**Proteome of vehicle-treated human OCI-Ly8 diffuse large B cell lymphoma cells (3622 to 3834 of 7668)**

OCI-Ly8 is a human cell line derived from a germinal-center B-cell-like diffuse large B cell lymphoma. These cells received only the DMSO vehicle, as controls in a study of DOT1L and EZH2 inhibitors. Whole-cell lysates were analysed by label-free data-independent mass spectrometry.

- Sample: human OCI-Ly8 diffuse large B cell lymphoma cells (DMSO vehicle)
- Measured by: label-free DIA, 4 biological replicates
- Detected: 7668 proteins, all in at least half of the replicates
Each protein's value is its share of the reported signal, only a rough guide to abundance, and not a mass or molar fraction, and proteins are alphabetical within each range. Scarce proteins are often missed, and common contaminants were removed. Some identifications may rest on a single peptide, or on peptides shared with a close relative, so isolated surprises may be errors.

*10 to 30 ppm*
- ABT1 – Activator of basal transcription 1
- ADD3 – Gamma-adducin
- AKAP1 – A-kinase anchor protein 1, mitochondrial
- AKAP8L – A-kinase anchor protein 8-like
- AKT1S1 – Proline-rich AKT1 substrate 1
- ALG6 – Dolichyl pyrophosphate Man9GlcNAc2 alpha-1,3-glucosyltransferase
- AMPD2 – AMP deaminase 2
- ANAPC2 – Anaphase-promoting complex subunit 2
- ANKZF1 – tRNA endonuclease ANKZF1
- AP4E1 – AP-4 complex subunit epsilon-1
- ARHGAP4 – Rho GTPase-activating protein 4
- ARSB – Arylsulfatase B
- ASL – Argininosuccinate lyase
- ASMTL – Probable bifunctional dTTP/UTP pyrophosphatase/methyltransferase protein
- ASPSCR1 – Tether containing UBX domain for GLUT4
- ATG101 – Autophagy-related protein 101
- ATG13 – Autophagy-related protein 13
- ATP6V1D – V-type proton ATPase subunit D
- BACH2 – Transcription regulator protein BACH2
- BNIP3 – BCL2/adenovirus E1B 19 kDa protein-interacting protein 3
- BPNT2 – Golgi-resident adenosine 3',5'-bisphosphate 3'-phosphatase
- BTBD1/BTBD2 – BTB/POZ domain-containing protein 1
- C2CD5 – C2 domain-containing protein 5
- C5orf22 – UPF0489 protein C5orf22
- CASP4 – Caspase-4
- CAST – Calpastatin
- CCDC59 – Thyroid transcription factor 1-associated protein 26
- CD48 – CD48 antigen
- CDC16 – Cell division cycle protein 16 homolog
- CDC20 – Cell division cycle protein 20 homolog
- CDK13/CDK12 – Cyclin-dependent kinase 13
- CDK5RAP1 – Mitochondrial tRNA methylthiotransferase CDK5RAP1
- CENPC – Centromere protein C
- CENPV – Centromere protein V
- CEP131 – Centrosomal protein of 131 kDa
- CFAP36 – Cilia- and flagella-associated protein 36
- CGGBP1 – CGG triplet repeat-binding protein 1
- CHM/CHML – Rab proteins geranylgeranyltransferase component A 1
- CHURC1 – Protein Churchill
- COG8 – Conserved oligomeric Golgi complex subunit 8
- COMMD2 – COMM domain-containing protein 2
- COX20 – Cytochrome c oxidase assembly protein COX20, mitochondrial
- COX6A1 – Cytochrome c oxidase subunit 6A1, mitochondrial
- COX7A2 – Cytochrome c oxidase subunit 7A2, mitochondrial
- CPNE3 – Copine-3
- CRACR2A – EF-hand calcium-binding domain-containing protein 4B
- CREB1 – Cyclic AMP-responsive element-binding protein 1
- CRYZL1 – Quinone oxidoreductase-like protein 1
- CSNK1G1/CSNK1G2/CSNK1G3 – Casein kinase I isoform gamma-1
- CTU1 – Cytoplasmic tRNA 2-thiolation protein 1
- DCAF11 – DDB1- and CUL4-associated factor 11
- DCTN4 – Dynactin subunit 4
- DDX19B – ATP-dependent RNA helicase DDX19B
- DECR2 – Peroxisomal 2,4-dienoyl-CoA reductase [(3E)-enoyl-CoA-producing]
- DGKZ – Diacylglycerol kinase zeta
- DHX38 – Pre-mRNA-splicing factor ATP-dependent RNA helicase PRP16
- DOCK10 – Dedicator of cytokinesis protein 10
- DOCK11 – Dedicator of cytokinesis protein 11
- DUSP11 – RNA/RNP complex-1-interacting phosphatase
- DUSP3 – Dual specificity protein phosphatase 3
- DYM – Dymeclin
- EEF1AKMT1 – EEF1A lysine methyltransferase 1
- EMSY – BRCA2-interacting transcriptional repressor EMSY
- EPS15 – Epidermal growth factor receptor substrate 15
- ERCC2 – General transcription and DNA repair factor IIH helicase subunit XPD
- ERCC6L – DNA excision repair protein ERCC-6-like
- EXOSC2 – Exosome complex component RRP4
- FANCD2 – Fanconi anemia group D2 protein
- FECH – Ferrochelatase, mitochondrial
- FHOD1 – FH1/FH2 domain-containing protein 1
- FTO – Alpha-ketoglutarate-dependent dioxygenase FTO
- GCLM – Glutamate--cysteine ligase regulatory subunit
- GEN1 – Flap endonuclease GEN homolog 1
- GMPPA – Mannose-1-phosphate guanylyltransferase regulatory subunit alpha
- GNPAT – Dihydroxyacetone phosphate acyltransferase
- GOSR2 – Golgi SNAP receptor complex member 2
- GPATCH1 – G patch domain-containing protein 1
- GTF2H1 – General transcription factor IIH subunit 1
- HEBP2 – Heme-binding protein 2
- HEXIM1 – Protein HEXIM1
- HIRIP3 – HIRA-interacting protein 3
- IFI35 – Interferon-induced 35 kDa protein
- IGHD – Immunoglobulin heavy constant delta
- IKBKG – NF-kappa-B essential modulator
- IL16 – Pro-interleukin-16
- ILVBL – 2-hydroxyacyl-CoA lyase 2
- ITCH – E3 ubiquitin-protein ligase Itchy homolog
- ITM2C – Integral membrane protein 2C
- ITPK1 – Inositol-tetrakisphosphate 1-kinase
- KAT8 – Histone acetyltransferase KAT8
- KLF16 – Krueppel-like factor 16
- KNOP1 – Lysine-rich nucleolar protein 1
- LIG3 – DNA ligase 3
- LIMD1 – LIM domain-containing protein 1
- LNPK – Endoplasmic reticulum junction formation protein lunapark
- LRCH3 – DISP complex protein LRCH3
- LYRM4 – LYR motif-containing protein 4
- MAP3K4 – Mitogen-activated protein kinase kinase kinase 4
- MAPKAPK2/MAPKAPK3 – MAP kinase-activated protein kinase 2
- MARS2 – Methionine--tRNA ligase, mitochondrial
- MED8 – Mediator of RNA polymerase II transcription subunit 8
- METTL15 – 12S rRNA N(4)-cytidine methyltransferase METTL15
- MFSD1 – Lysosomal dipeptide transporter MFSD1
- MGAT2 – Alpha-1,6-mannosyl-glycoprotein 2-beta-N-acetylglucosaminyltransferase
- MICAL3 – [F-actin]-monooxygenase MICAL3
- MIEF1 – Mitochondrial dynamics protein MIEF1
- MPI – Mannose-6-phosphate isomerase
- MPV17L2 – Mpv17-like protein 2
- MT-ATP8 – ATP synthase F(0) complex subunit 8
- MT-ND5 – NADH-ubiquinone oxidoreductase chain 5
- MTF2 – Metal-response element-binding transcription factor 2
- MTHFS – 5-formyltetrahydrofolate cyclo-ligase
- MTIF2 – Translation initiation factor IF-2, mitochondrial
- MTMR2 – Phosphatidylinositol-3,5-bisphosphate 3-phosphatase MTMR2
- MYO1D – Unconventional myosin-Id
- MYO1G – Unconventional myosin-Ig
- MYO9B – Unconventional myosin-IXb
- NDFIP1 – NEDD4 family-interacting protein 1
- NDUFA11 – NADH dehydrogenase [ubiquinone] 1 alpha subcomplex subunit 11
- NFATC2 – Nuclear factor of activated T-cells, cytoplasmic 2
- NFXL1 – NF-X1-type zinc finger protein NFXL1
- NMI – N-myc-interactor
- NPC2 – NPC intracellular cholesterol transporter 2
- NRAS – GTPase NRas
- NUBP1 – Cytosolic Fe-S cluster assembly factor NUBP1
- NUMB – Protein numb homolog
- OSBPL8 – Oxysterol-binding protein-related protein 8
- PATZ1 – POZ-, AT hook-, and zinc finger-containing protein 1
- PDCD2L – Programmed cell death protein 2-like
- PDCL – Phosducin-like protein
- PHF8 – Histone lysine demethylase PHF8
- PIK3CD – Phosphatidylinositol 4,5-bisphosphate 3-kinase catalytic subunit delta isoform
- PLBD2 – Putative phospholipase B-like 2
- PLEKHA2 – Pleckstrin homology domain-containing family A member 2
- PLEKHF1 – Pleckstrin homology domain-containing family F member 1
- PLEKHF2 – Pleckstrin homology domain-containing family F member 2
- PLEKHG1 – Pleckstrin homology domain-containing family G member 1
- PMS2 – Mismatch repair endonuclease PMS2
- POLR3E – DNA-directed RNA polymerase III subunit RPC5
- PPIL4 – Peptidyl-prolyl cis-trans isomerase-like 4
- PPP4C – Serine/threonine-protein phosphatase 4 catalytic subunit
- PRCP – Lysosomal Pro-X carboxypeptidase
- PRKAA1/PRKAA2 – 5'-AMP-activated protein kinase catalytic subunit alpha-1
- PRKRIP1 – PRKR-interacting protein 1
- PTPN7 – Tyrosine-protein phosphatase non-receptor type 7
- PXMP2 – Peroxisomal membrane protein 2
- QPCTL – Glutaminyl-peptide cyclotransferase-like protein
- QTRT1 – Queuine tRNA-ribosyltransferase catalytic subunit 1
- RAB22A – Ras-related protein Rab-22A
- RABEP1 – Rab GTPase-binding effector protein 1
- RAD18 – E3 ubiquitin-protein ligase RAD18
- RASSF7 – Ras association domain-containing protein 7
- RBMX2 – RNA-binding motif protein, X-linked 2
- RBPJ – Recombining binding protein suppressor of hairless
- RFK – Riboflavin kinase
- RNGTT – mRNA-capping enzyme
- RRAGA – Ras-related GTP-binding protein A
- RTN4IP1 – NAD(P)H oxidoreductase RTN4IP1, mitochondrial
- SCYL2 – SCY1-like protein 2
- SEC16A – Protein transport protein Sec16A
- SEC24B – Protein transport protein Sec24B
- SEMA4D – Semaphorin-4D
- SEPTIN8 – Septin-8
- SGPP1 – Sphingosine-1-phosphate phosphatase 1
- SLC25A24 – Mitochondrial adenyl nucleotide antiporter SLC25A24
- SLC4A2 – Anion exchange protein 2
- SMARCAD1 – SWI/SNF-related matrix-associated actin-dependent regulator of chromatin subfamily A containing DEAD/H box 1
- SNIP1 – Smad nuclear-interacting protein 1
- SNX15 – Sorting nexin-15
- SOAT1 – Sterol O-acyltransferase 1
- SPAG7 – Sperm-associated antigen 7
- SPDL1 – Protein Spindly
- SPECC1L – Cytospin-A
- SPEN – Msx2-interacting protein
- SPIN1 – Spindlin-1
- STX17 – Syntaxin-17
- SUN1 – SUN domain-containing protein 1
- TAF6 – Transcription initiation factor TFIID subunit 6
- TBC1D22A – TBC1 domain family member 22A
- TBCC – Tubulin-specific chaperone C
- TCIRG1 – V-type proton ATPase 116 kDa subunit a 3
- TGOLN2 – Trans-Golgi network integral membrane protein 2
- THNSL1 – Threonine synthase-like 1
- TIPIN – TIMELESS-interacting protein
- TJAP1 – Tight junction-associated protein 1
- TLE3/TLE4/TLE1/… – Transducin-like enhancer protein 3
- TMED8 – Protein TMED8
- TMEM214 – Transmembrane protein 214
- TMEM38B – Trimeric intracellular cation channel type B
- TOPBP1 – DNA topoisomerase 2-binding protein 1
- TRAF6 – TNF receptor-associated factor 6
- TRAFD1 – TRAF-type zinc finger domain-containing protein 1
- TRAPPC12 – Trafficking protein particle complex subunit 12
- TRIM33 – E3 ubiquitin-protein ligase TRIM33
- TRIM44 – Tripartite motif-containing protein 44
- TRIM56 – E3 ubiquitin-protein ligase TRIM56
- TSPAN13/TSPAN31 – Tetraspanin-13
- TTC27 – Tetratricopeptide repeat protein 27
- TTK – Dual specificity protein kinase TTK
- UBE2D2 – Ubiquitin-conjugating enzyme E2 D2
- UBE2R2/CDC34 – Ubiquitin-conjugating enzyme E2 R2
- VAC14 – Protein VAC14 homolog
- VCPIP1 – Deubiquitinating protein VCPIP1
- VMA22 – Vacuolar ATPase assembly protein VMA22
- VPS11 – Vacuolar protein sorting-associated protein 11 homolog
- WASHC5 – WASH complex subunit 5
- WDR41 – WD repeat-containing protein 41
- WWP2 – NEDD4-like E3 ubiquitin-protein ligase WWP2
- YEATS4 – YEATS domain-containing protein 4
- YRDC – Threonylcarbamoyl-AMP synthase
- ZNF280C – Zinc finger protein 280C
- ZNRF2 – E3 ubiquitin-protein ligase ZNRF2
- ZSCAN25 – Zinc finger and SCAN domain-containing protein 25